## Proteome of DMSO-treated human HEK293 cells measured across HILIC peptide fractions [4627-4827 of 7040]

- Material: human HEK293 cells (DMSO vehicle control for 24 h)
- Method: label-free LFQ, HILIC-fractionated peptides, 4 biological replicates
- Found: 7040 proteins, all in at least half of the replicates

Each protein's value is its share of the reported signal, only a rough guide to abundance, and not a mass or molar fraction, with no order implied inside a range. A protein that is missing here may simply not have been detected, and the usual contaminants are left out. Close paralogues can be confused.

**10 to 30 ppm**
- ABHD6, Monoacylglycerol lipase ABHD6
- ACAD10, Acyl-CoA dehydrogenase family member 10
- ACTR6, Actin-related protein 6
- ADAM9, Disintegrin and metalloproteinase domain-containing protein 9
- AGTPBP1, Cytosolic carboxypeptidase 1
- ALDH6A1, Methylmalonate-semialdehyde/malonate-semialdehyde dehydrogenase [acylating], mitochondrial
- AMBRA1, Activating molecule in BECN1-regulated autophagy protein 1
- ANAPC5, Anaphase-promoting complex subunit 5
- ANKIB1, Ankyrin repeat and IBR domain-containing protein 1
- ANO6, Anoctamin-6
- AP4E1, AP-4 complex subunit epsilon-1
- APBB1, Amyloid beta precursor protein binding family B member 1
- APOOL, MICOS complex subunit MIC27
- ARHGEF10, Rho guanine nucleotide exchange factor 10
- ARID1B, AT-rich interactive domain-containing protein 1B
- ATP7B, Copper-transporting ATPase 2
- AXIN1, Axin-1
- B2M, Beta-2-microglobulin
- BCAR1, Breast cancer anti-estrogen resistance protein 1
- BCAS3, BCAS3 microtubule associated cell migration factor
- BLOC1S5, Biogenesis of lysosome-related organelles complex 1 subunit 5
- BOD1, Biorientation of chromosomes in cell division protein 1
- BORCS7, BLOC-1-related complex subunit 7
- BPHL, Serine hydrolase BPHL
- BSDC1, BSD domain-containing protein 1
- BTRC, F-box/WD repeat-containing protein 1A
- CALCOCO2, Calcium-binding and coiled-coil domain-containing protein 2
- CAMLG, Guided entry of tail-anchored proteins factor CAMLG
- CAMSAP1, Calmodulin-regulated spectrin-associated protein 1
- CANT1, Soluble calcium-activated nucleotidase 1
- CCDC28A, Coiled-coil domain-containing protein 28A
- CENPB, Major centromere autoantigen B
- CENPT, Centromere protein T
- CEP44, Centrosomal protein of 44 kDa
- CHTF8, Chromosome transmission fidelity protein 8 homolog
- CIC, Protein capicua homolog
- CIR1, Corepressor interacting with RBPJ 1
- CMTM6, CKLF-like MARVEL transmembrane domain-containing protein 6
- COMMD1, COMM domain-containing protein 1
- COQ5, 2-methoxy-6-polyprenyl-1,4-benzoquinol methylase, mitochondrial
- CRCP, DNA-directed RNA polymerase III subunit RPC9
- CRIPT, Cysteine-rich PDZ-binding protein
- CTH, Cystathionine gamma-lyase
- CWC25, Pre-mRNA-splicing factor CWC25 homolog
- CWF19L2, CWF19-like protein 2
- DDHD1, Phospholipase DDHD1
- DDX28, Probable ATP-dependent RNA helicase DDX28
- DHX33, ATP-dependent RNA helicase DHX33
- DIXDC1, Dixin
- DMAC1, Distal membrane-arm assembly complex protein 1
- DNAJC1, DnaJ homolog subfamily C member 1
- DOHH, Deoxyhypusine hydroxylase
- DUSP11, RNA/RNP complex-1-interacting phosphatase
- EFNB2, Ephrin-B2
- EHMT1, Histone-lysine N-methyltransferase EHMT1
- ELP3, Elongator complex protein 3
- EPHA7, Ephrin type-A receptor 7
- EPS8, Epidermal growth factor receptor kinase substrate 8
- ERI1, 3'-5' exoribonuclease 1
- EXOG, Nuclease EXOG, mitochondrial
- FAM76B, Protein FAM76B
- FAM83H, Protein FAM83H
- FBXO22, F-box only protein 22
- FNBP1, Formin-binding protein 1
- FOXA1, Hepatocyte nuclear factor 3-alpha
- FOXO3, Forkhead box protein O3
- FOXP1, Forkhead box protein P1
- FSD1, Fibronectin type III and SPRY domain-containing protein 1
- GCC1, GRIP and coiled-coil domain-containing protein 1
- GNB1L, Guanine nucleotide-binding protein subunit beta-like protein 1
- GOLGA7, Golgin subfamily A member 7
- GPAT4, Glycerol-3-phosphate acyltransferase 4
- GTPBP6, Putative GTP-binding protein 6
- HSD17B8, (3R)-3-hydroxyacyl-CoA dehydrogenase
- HSPA12A, Heat shock 70 kDa protein 12A
- ICE2, Little elongation complex subunit 2
- ICMT, Protein-S-isoprenylcysteine O-methyltransferase
- IFT74, Intraflagellar transport protein 74 homolog
- INIP, SOSS complex subunit C
- INTS12, Integrator complex subunit 12
- IQSEC1, IQ motif and SEC7 domain-containing protein 1
- ISG20L2, Interferon-stimulated 20 kDa exonuclease-like 2
- ITFG2, KICSTOR complex protein ITFG2
- ITSN2, Intersectin-2
- JMY, Junction-mediating and -regulatory protein
- KDM6A, Lysine-specific demethylase 6A
- KIAA1217, Sickle tail protein homolog
- KLC3, Kinesin light chain 3
- LGMN, Legumain
- LHPP, Phospholysine phosphohistidine inorganic pyrophosphate phosphatase
- LLGL2, LLGL scribble cell polarity complex component 2
- LNPEP, Leucyl-cystinyl aminopeptidase
- LRRFIP2, Leucine-rich repeat flightless-interacting protein 2
- LZTR1, Leucine-zipper-like transcriptional regulator 1
- MAGI3, Membrane-associated guanylate kinase, WW and PDZ domain-containing protein 3
- MAN1A1, Mannosyl-oligosaccharide 1,2-alpha-mannosidase IA
- MAPK13, Mitogen-activated protein kinase 13
- MCFD2, Multiple coagulation factor deficiency protein 2
- MED12, Mediator of RNA polymerase II transcription subunit 12
- MED9, Mediator of RNA polymerase II transcription subunit 9
- METTL17, Ribosome assembly protein METTL17, mitochondrial
- METTL8, tRNA N(3)-cytidine methyltransferase METTL8, mitochondrial
- MFN1, Mitofusin-1
- MINK1, Misshapen-like kinase 1
- MMACHC, Cyanocobalamin reductase / alkylcobalamin dealkylase
- MRPL54, Large ribosomal subunit protein mL54
- MTARC2, Mitochondrial amidoxime reducing component 2
- MVK, Mevalonate kinase
- MYL6B, Myosin light chain 6B
- N4BP1, NEDD4-binding protein 1
- NAA40, N-alpha-acetyltransferase 40
- NCOA1, Nuclear receptor coactivator 1
- NFATC2IP, NFATC2-interacting protein
- NFIB, Nuclear factor 1 B-type
- NFKBIE, NF-kappa-B inhibitor epsilon
- NFYA, Nuclear transcription factor Y subunit alpha
- NKTR, NK-tumor recognition protein
- NRM, Nurim
- ORC1, Origin recognition complex subunit 1
- PANK2, Pantothenate kinase 2, mitochondrial
- PAX6, Paired box protein Pax-6
- PBX1, Pre-B-cell leukemia transcription factor 1
- PBX2, Pre-B-cell leukemia transcription factor 2
- PDZD11, PDZ domain-containing protein 11
- PET100, Protein PET100 homolog, mitochondrial
- PHAF1, Phagosome assembly factor 1
- PIBF1, Progesterone-induced-blocking factor 1
- PIP4P1, Type 1 phosphatidylinositol 4,5-bisphosphate 4-phosphatase
- PLCH1, 1-phosphatidylinositol 4,5-bisphosphate phosphodiesterase eta-1
- PMF1, Polyamine-modulated factor 1
- PNISR, Arginine/serine-rich protein PNISR
- POLE4, DNA polymerase epsilon subunit 4
- POLR3H, DNA-directed RNA polymerase III subunit RPC8
- PPP1R9A, Neurabin-1
- PRPF39, Pre-mRNA-processing factor 39
- PRR12, Proline-rich protein 12
- PTPRS, Receptor-type tyrosine-protein phosphatase S
- RAB31, Ras-related protein Rab-31
- RABGEF1, Rab5 GDP/GTP exchange factor
- RAI1, Retinoic acid-induced protein 1
- RECQL5, ATP-dependent DNA helicase Q5
- REEP4, Receptor expression-enhancing protein 4
- RELCH, RAB11-binding protein RELCH
- RHOB, Rho-related GTP-binding protein RhoB
- RNF123, E3 ubiquitin-protein ligase RNF123
- RNF7, RING-box protein 2
- RREB1, Ras-responsive element-binding protein 1
- RSRC2, Arginine/serine-rich coiled-coil protein 2
- RYBP, RING1 and YY1-binding protein
- SAP130, Histone deacetylase complex subunit SAP130
- SEC24D, Protein transport protein Sec24D
- SELENOH, Selenoprotein H
- SH3KBP1, SH3 domain-containing kinase-binding protein 1
- SIRT1, NAD-dependent protein deacetylase sirtuin-1
- SIRT5, NAD-dependent protein deacylase sirtuin-5, mitochondrial
- SLC1A3, Excitatory amino acid transporter 1
- SLC39A14, Metal cation symporter ZIP14
- SNTB1, Beta-1-syntrophin
- SNUPN, Snurportin-1
- SNX18, Sorting nexin-18
- SPINDOC, Spindlin interactor and repressor of chromatin-binding protein
- STK11IP, Serine/threonine-protein kinase 11-interacting protein
- SUDS3, Sin3 histone deacetylase corepressor complex component SDS3
- SUSD5, Sushi domain-containing protein 5
- SYNJ2BP, Synaptojanin-2-binding protein
- TADA1, Transcriptional adapter 1
- TAF4, Transcription initiation factor TFIID subunit 4
- TARS3, Threonine--tRNA ligase 2, cytoplasmic
- TFB1M, Dimethyladenosine transferase 1, mitochondrial
- TGFBRAP1, Transforming growth factor-beta receptor-associated protein 1
- TLE1, Transducin-like enhancer protein 1
- TMBIM6, Bax inhibitor 1
- TMEM161A, Transmembrane protein 161A
- TMF1, TATA element modulatory factor
- TOMM5, Mitochondrial import receptor subunit TOM5 homolog
- TOP3B, DNA topoisomerase 3-beta-1
- TRIM9, E3 ubiquitin-protein ligase TRIM9
- TRMT10A, tRNA methyltransferase 10 homolog A
- TTC14, Tetratricopeptide repeat protein 14
- TTF1, Transcription termination factor 1
- TUT4, Terminal uridylyltransferase 4
- UBAC1, Ubiquitin-associated domain-containing protein 1
- UBR1, E3 ubiquitin-protein ligase UBR1
- UGT8, 2-hydroxyacylsphingosine 1-beta-galactosyltransferase
- UNC13B, Protein unc-13 homolog B
- USF2, Upstream stimulatory factor 2
- USP54, Ubiquitin carboxyl-terminal hydrolase 54
- VPS11, Vacuolar protein sorting-associated protein 11 homolog
- VPS13B, Intermembrane lipid transfer protein VPS13B
- WARS2, Tryptophan--tRNA ligase, mitochondrial
- XXYLT1, Xyloside xylosyltransferase 1
- YJU2, Splicing factor YJU2
- ZCCHC17, Zinc finger CCHC domain-containing protein 17
- ZNF195, Zinc finger protein 195
- ZNF316, Zinc finger protein 316
- ZNF417, Zinc finger protein 417
- ZNF428, Zinc finger protein 428
- ZNF48, Zinc finger protein 48
- ZNF580, Zinc finger protein 580
- ZNF629, Zinc finger protein 629
- ZNF687, Zinc finger protein 687